# Danio rerio Coiled-coil and C2 domain-containing 1B (cc2d1b)

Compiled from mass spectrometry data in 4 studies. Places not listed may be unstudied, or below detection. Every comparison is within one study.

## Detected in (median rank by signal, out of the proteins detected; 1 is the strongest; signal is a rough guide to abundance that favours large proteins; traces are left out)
* sperm [rank 1500 of 4700 (1 study)]
* embryo [rank 1900 of 3800 (1 study)]
* larval trunk [rank 3900 of 5700 (1 study)]

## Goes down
* day 18 (early stationary phase) vs day 7 (mid-exponential phase) — zebrafish PAC2 embryonic cell line cultured cells — 1.5-fold (n=3)